## Homo sapiens ACADS (Short-chain specific acyl-CoA dehydrogenase, mitochondrial) (entries 1 to 243 of 730)

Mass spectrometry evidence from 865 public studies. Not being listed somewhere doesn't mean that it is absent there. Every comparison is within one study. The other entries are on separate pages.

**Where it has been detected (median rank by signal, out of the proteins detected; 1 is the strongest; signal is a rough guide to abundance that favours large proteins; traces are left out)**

jejunal enterocytes — rank 60 of 6200 (1 study)
jejunal mucosa — rank 140 of 6400 (1 study)
hepatocyte spheroids — rank 110 of 3200 (3 studies, 110 to 160)
hepatocytes — rank 150 of 3500 (7 studies, 110 to 360)
liver — rank 200 of 4700 (21 studies, middle half 160 to 290)
occipital artery — rank 200 of 4200 (1 study)
primary hepatocytes — rank 240 of 4900 (3 studies, 180 to 320)
colon goblet cells — rank 310 of 6800 (1 study)
soleus muscle — rank 260 of 4700 (2 studies, 220 to 310)
intestine — rank 210 of 2600 (1 study)
left ventricle — rank 310 of 5000 (5 studies, 260 to 580)
right ventricle myocardium — rank 240 of 2600 (1 study)
left atrium — rank 350 of 5300 (1 study)
left ventricle myocardium — rank 260 of 2700 (3 studies, 240 to 490)
kidney tubulointerstitium — rank 430 of 6800 (1 study)
transplanted colon organoids — rank 360 of 4700 (1 study)
adipocytes — rank 330 of 3700 (2 studies, 280 to 370)
heart left ventricle — rank 300 of 3100 (5 studies, 240 to 550)
temporal artery — rank 380 of 4200 (1 study)
ileum — rank 360 of 3500 (1 study)
thoracic aorta — rank 500 of 6800 (1 study)
right atrium — rank 460 of 5200 (2 studies, 370 to 540)
liver spheroids — rank 380 of 3700 (2 studies, 280 to 490)
adipose tissue mast cells — rank 340 of 3000 (1 study)
colon mucosa — rank 390 of 3700 (4 studies, 270 to 620)
intestinal organoid monolayers (Homo sapiens with microbial community) — rank 510 of 6300 (1 study)
skin mast cells — rank 350 of 2900 (1 study)
sperm — rank 380 of 3300 (8 studies, middle half 280 to 440)
kidney — rank 360 of 2700 (10 studies, middle half 310 to 450)
kidney tubules — rank 510 of 5000 (1 study)
skeletal muscle fibers — rank 340 of 2200 (7 studies, 210 to 520)
visceral adipose tissue — rank 360 of 2300 (3 studies, 270 to 370)
interventricular septum — rank 570 of 5400 (1 study)
subcutaneous adipose tissue — rank 430 of 3100 (4 studies, 280 to 630)
skeletal muscle — rank 360 of 2100 (17 studies, middle half 220 to 460)
kidney cortex — rank 570 of 4600 (2 studies, 430 to 710)
enteroids — rank 670 of 6300 (1 study)
mammary xenograft tumor (Homo sapiens with Mus musculus) — rank 760 of 8100 (1 study)
oocytes — rank 380 of 1900 (1 study)
ileal surface epithelium — rank 290 of 1100 (1 study)
terminal ileum — rank 350 of 1500 (1 study)
heart — rank 480 of 2800 (5 studies, 310 to 550)
esophagus — rank 700 of 5800 (3 studies, 540 to 2300)
tubulointerstitium — rank 350 of 1300 (1 study)
testis — rank 750 of 5700 (1 study)
UPMM3 cells — rank 570 of 3200 (1 study)
colon — rank 670 of 4400 (7 studies, 420 to 1800)
myocardium — rank 550 of 2800 (1 study)
liver microtissues — rank 380 of 1300 (1 study)
bronchoalveolar lavage fluid — rank 720 of 4600 (1 study)
jejunal enteroids — rank 880 of 6700 (1 study)
exocrine pancreas — rank 820 of 5800 (2 studies, 610 to 1000)
liver metastasis — rank 930 of 7000 (1 study)
UPMM2 cells — rank 610 of 3000 (1 study)
AML blasts — rank 860 of 5800 (2 studies, 450 to 1300)
type 1 skeletal muscle fibers — rank 500 of 1900 (1 study)
germinal vesicle oocytes — rank 890 of 6000 (1 study)
prostate tumor orthograft (Homo sapiens with Mus musculus) — rank 630 of 3000 (1 study)
adrenal medulla — rank 580 of 2400 (1 study)
ascending colon — rank 560 of 2300 (1 study)
renal proximal tubular epithelial cells — rank 1000 of 7500 (1 study)
cultured adipocytes — rank 930 of 6000 (1 study)
renal proximal tubular epithelial cells (Homo sapiens with BK polyomavirus) — rank 1100 of 7500 (1 study)
peripheral blood leukocytes — rank 780 of 4100 (1 study)
choroid plexus organoids — rank 980 of 6300 (1 study)
pancreas — rank 840 of 4500 (5 studies, 610 to 2800)
right atrial appendage — rank 780 of 3900 (1 study)
2-cell embryo — rank 1000 of 6100 (1 study)
colorectal adenoma — rank 920 of 5200 (2 studies, 910 to 930)
muscle-tendon tissue — rank 710 of 3000 (1 study)
synovial membrane — rank 1100 of 7000 (1 study)
nasal mucosa — rank 830 of 4000 (1 study)
intestinal epithelial cell monolayers — rank 980 of 5500 (1 study)
differentiated neurons — rank 760 of 3200 (1 study)
adrenal gland — rank 1100 of 6300 (3 studies, 500 to 1100)
proximal tubular epithelial cells — rank 1100 of 6400 (1 study)
pancreatic stroma — rank 990 of 5300 (1 study)
proximal colon — rank 530 of 1600 (1 study)
CD4+CCR6+ T cells — rank 970 of 5000 (1 study)
mobilized peripheral blood CD34+ cells — rank 1300 of 8300 (1 study)
AML cells — rank 1100 of 5800 (4 studies, 630 to 4100)
HK-2 cells — rank 940 of 4600 (2 studies, 190 to 1700)
acute myeloid leukemia cells — rank 910 of 4300 (1 study)
memory T cells — rank 1000 of 5500 (1 study)
metastatic pancreatic ductal adenocarcinoma tumor — rank 1200 of 7000 (1 study)
small intestine epithelium — rank 420 of 890 (1 study)
induced hepatocytes — rank 1100 of 5900 (1 study)
naive T cells — rank 1000 of 5400 (1 study)
peripheral blood AML blasts — rank 1100 of 5500 (1 study)
duodenum — rank 530 of 1300 (2 studies, 400 to 660)
bone marrow reticulocytes — rank 620 of 1700 (1 study)
brown adipocytes — rank 820 of 3100 (1 study)
rectal cancer — rank 960 of 4000 (1 study)
HepAD38 cells — rank 1000 of 4400 (1 study)
K029A cells — rank 1200 of 6600 (1 study)
valve interstitial cells — rank 1400 of 7600 (1 study)
leukemic stem/progenitor cells — rank 1400 of 7800 (1 study)
iPSC-derived cardiomyocytes — rank 1100 of 4600 (6 studies, 560 to 2900)
prostate cancer cells — rank 1200 of 5500 (2 studies, 330 to 2100)
colorectal tumor — rank 1000 of 4000 (5 studies, 850 to 1500)
patient-derived tumoroids — rank 1300 of 6600 (1 study)
NCI-H660 cells — rank 1600 of 9500 (1 study)
hepatocyte-like cells — rank 960 of 3300 (1 study)
thyroid gland — rank 1100 of 4100 (2 studies, 1000 to 1100)
vertebra bone marrow — rank 1300 of 5400 (1 study)
dermis — rank 870 of 2500 (2 studies, 730 to 1000)
CD3+ T cells — rank 970 of 3100 (1 study)
conventional CD4+ T cells — rank 950 of 3000 (1 study)
colon organoids — rank 1300 of 5400 (2 studies, 1200 to 1400)
T-ALL cells — rank 1200 of 4800 (2 studies, 1000 to 1400)
honeycomb cyst airway — rank 1100 of 3500 (1 study)
LNCaP cells — rank 1300 of 5000 (8 studies, middle half 850 to 1600)
substantia nigra — rank 1300 of 5000 (2 studies, 970 to 1600)
peripheral blood leukemia cells — rank 1400 of 5600 (3 studies, 1300 to 1600)
lung adenocarcinoma cells — rank 1500 of 7100 (2 studies, 1200 to 1900)
NCI-H292 cells — rank 820 of 2000 (1 study)
distal colon — rank 730 of 1600 (1 study)
anterior lens capsule — rank 1400 of 5500 (1 study)
microglia — rank 1600 of 7200 (1 study)
NUGC cells — rank 920 of 2200 (1 study)
iPSC-derived macrophages — rank 1300 of 4500 (4 studies, 800 to 2000)
CD34+ hematopoietic stem/progenitor cells — rank 1700 of 7000 (1 study)
peripheral blood mononuclear cells — rank 1500 of 5900 (5 studies, 770 to 2300)
blastocyst — rank 1500 of 5800 (1 study)
small airway — rank 1000 of 2600 (1 study)
A-498 cells — rank 1700 of 7400 (1 study)
bone marrow plasma cells — rank 1400 of 4900 (2 studies, 960 to 1800)
placental villi (Homo sapiens with Zika virus) — rank 1100 of 3200 (1 study)
pheochromocytoma cells — rank 1200 of 3600 (1 study)
myospheres — rank 1000 of 2500 (1 study)
LS1034 cells — rank 1800 of 7900 (1 study)
C3A cells — rank 1200 of 3400 (1 study)
H292 cells — rank 830 of 1700 (1 study)
regulatory T cells — rank 1100 of 3100 (1 study)
organotypic epidermis — rank 1700 of 6700 (1 study)
pluripotent stem cells — rank 1500 of 5600 (1 study)
monocyte-derived macrophages — rank 1300 of 4300 (9 studies, middle half 1200 to 2000)
pelvis — rank 1500 of 5400 (1 study)
pancreatic duct-like organoids — rank 1500 of 5200 (2 studies, 790 to 2100)
pelvis bone marrow — rank 1500 of 5500 (1 study)
breast — rank 1300 of 4200 (4 studies, 560 to 2100)
cardiac microtissue — rank 1200 of 3300 (1 study)
AsPC-1 cells — rank 1300 of 4000 (3 studies, 740 to 1600)
sputum — rank 1100 of 2600 (1 study)
type 2 skeletal muscle fibers — rank 900 of 1900 (1 study)
HepG2 cells — rank 1700 of 6400 (18 studies, middle half 1000 to 2000)
epithelium overlying fibroblastic foci — rank 1000 of 2500 (1 study)
ML-2 cells — rank 1600 of 5800 (1 study)
skin-derived mast cells — rank 1300 of 4100 (1 study)
AMO-1 cells — rank 1500 of 5300 (1 study)
diffuse intrinsic pontine glioma cells — rank 1300 of 3800 (1 study)
melanoma — rank 1800 of 7300 (3 studies, 1800 to 5100)
macrophages — rank 1300 of 3600 (2 studies, 1100 to 1500)
iris — rank 1100 of 2800 (1 study)
BxPC-3 cells — rank 1300 of 3400 (2 studies)
frontal cortex — rank 1400 of 4100 (3 studies)
chorionic villi — rank 840 of 1500 (1 study)
skin — rank 1300 of 3700 (7 studies, 1200 to 2400)
hepatic progenitor cells — rank 1300 of 3400 (1 study)
CD4+ T cells — rank 1900 of 7700 (3 studies, 1800 to 2100)
bone marrow leukemic blasts — rank 1000 of 2200 (1 study)
A549 cells (Homo sapiens with Influenza A virus) — rank 2100 of 8800 (2 studies, 2000 to 2100)
SW1463 cells — rank 2000 of 8600 (1 study)
intervertebral disc — rank 820 of 1400 (1 study)
articular chondrocytes — rank 1900 of 7200 (1 study)
mature monocyte-derived dendritic cells (Homo sapiens with human herpesvirus 2) — rank 1400 of 3800 (1 study)
synovial fibroblasts — rank 1700 of 6000 (1 study)
left atrial appendage — rank 1100 of 2200 (1 study)
iPSC-derived dopaminergic neurons — rank 2100 of 8800 (1 study)
MEG-01 cells — rank 1900 of 7300 (2 studies, 1800 to 2100)
dermal microvascular endothelial cells — rank 1800 of 6500 (1 study)
iPSC-derived microglia — rank 1600 of 4800 (4 studies, 1400 to 1700)
skull bone marrow — rank 1500 of 4300 (1 study)
THP-1 cells (Homo sapiens with Semliki Forest virus) — rank 1600 of 4900 (1 study)
breast tumor — rank 1600 of 4600 (5 studies, 1000 to 2700)
skin tumor — rank 1900 of 6500 (1 study)
pancreatic islets — rank 1600 of 4700 (3 studies, 840 to 2200)
NCI-H929 cells — rank 2200 of 8500 (1 study)
CD8+ T cells — rank 1100 of 2100 (1 study)
brainstem — rank 1500 of 4000 (1 study)
prostate tumor xenograft — rank 920 of 1500 (1 study)
SW48 cells — rank 1400 of 3400 (1 study)
chronic lymphocytic leukemia cells — rank 1500 of 3800 (3 studies, 1100 to 1600)
HFF-1 cells (Homo sapiens with Human betaherpesvirus 5) — rank 1700 of 5100 (1 study)
vertebra — rank 1800 of 5700 (1 study)
placental villi — rank 1400 of 3200 (1 study)
monocytes (Homo sapiens with Zika virus) — rank 1300 of 2800 (1 study)
alveoli — rank 900 of 1400 (1 study)
intervertebral disc (Homo sapiens with Mycobacterium tuberculosis) — rank 900 of 1400 (1 study)
ovarian carcinoma — rank 1600 of 4400 (1 study)
prostate — rank 1700 of 4700 (2 studies, 1500 to 1800)
GP2d cells — rank 1900 of 6200 (1 study)
placenta — rank 980 of 1600 (3 studies, 830 to 1300)
BT-549 cells — rank 1700 of 4800 (1 study)
cardiac organoids — rank 1800 of 5200 (2 studies, 1600 to 2000)
low-density neutrophils — rank 1400 of 3100 (1 study)
colorectal cancer organoids — rank 1700 of 4600 (2 studies, 1000 to 2400)
KYSE-270 cells — rank 2300 of 8300 (1 study)
pancreatic tumor epithelium — rank 1400 of 3200 (1 study)
KM12L4a cells — rank 1900 of 5600 (1 study)
thrombus — rank 1100 of 1800 (2 studies, 760 to 1400)
Hep3B2.1-7 cells — rank 2100 of 6600 (1 study)
monocytes — rank 1300 of 2600 (2 studies, 1100 to 1500)
22Rv1 cells — rank 1900 of 5200 (7 studies, 1100 to 3300)
kidney tubular epithelial cells — rank 2500 of 9200 (1 study)
mitral valve — rank 1400 of 3000 (1 study)
white matter — rank 1600 of 3600 (3 studies, 1400 to 1800)
H1944 cells — rank 1300 of 2700 (1 study)
internal thoracic artery endothelial cells — rank 1400 of 3000 (1 study)
urothelial tumor cells — rank 1600 of 3700 (1 study)
LX-2 cells — rank 2200 of 7300 (2 studies, 1700 to 2800)
THP-1 macrophages — rank 1800 of 4900 (7 studies, 1300 to 2700)
T47D cells — rank 1600 of 3800 (3 studies, 1600 to 2200)
lung tumor — rank 1800 of 4700 (5 studies, 1200 to 2200)
aortic valve — rank 1700 of 3800 (1 study)
skull — rank 1800 of 4200 (2 studies, 1700 to 1800)
craniopharyngioma — rank 1600 of 3600 (1 study)
brain — rank 1900 of 4900 (4 studies, 1000 to 2800)
pancreatic tumor — rank 2500 of 8200 (2 studies, 2200 to 2800)
pancreatic β-like cell spheroids — rank 1300 of 2400 (1 study)
THP-1 macrophages (Homo sapiens with Vaccinia virus) — rank 2400 of 7200 (1 study)
CD4+ CAR-T cells — rank 2000 of 5100 (1 study)
prostate cancer organoids — rank 2400 of 7100 (1 study)
iPSC-derived midbrain progenitor cells — rank 2300 of 6700 (1 study)
SW1710 cells — rank 1400 of 2500 (1 study)
gingival fibroblasts (Homo sapiens with Human alphaherpesvirus 1) — rank 2100 of 5200 (1 study)
NALM-6 cells — rank 2600 of 8100 (1 study)
PC-3 cells — rank 2300 of 6400 (7 studies, 1400 to 4200)
thyroid — rank 1300 of 2000 (2 studies)
T cells — rank 1900 of 4600 (4 studies, 1100 to 2800)
LS180 cells — rank 3000 of 11000 (1 study)
stem cell-derived cardiomyocyte aggregates — rank 1800 of 4000 (1 study)
OPM-2 cells — rank 2600 of 8100 (1 study)
mature monocyte-derived dendritic cells (Homo sapiens with human herpesvirus 1) — rank 1800 of 3800 (1 study)
HFFF-TERT fibroblasts (Homo sapiens with Human betaherpesvirus 5) — rank 2400 of 7000 (2 studies, 2400 to 2500)
Calu-3 cells (Homo sapiens with Severe acute respiratory syndrome coronavirus 2) — rank 2500 of 7400 (4 studies, 2100 to 3300)
CD8+ T cell clones — rank 1600 of 2800 (1 study)
thymus — rank 1600 of 3100 (1 study)
monocyte-derived mature dendritic cells (Homo sapiens with Human alphaherpesvirus 2) — rank 1800 of 3900 (1 study)
gastric cancer cell lines — rank 2500 of 7500 (1 study)
cerebellum — rank 1700 of 3300 (3 studies, 1400 to 2400)
olfactory bulb — rank 1600 of 3000 (2 studies, 1500 to 1800)
3D bone model — rank 1700 of 3300 (1 study)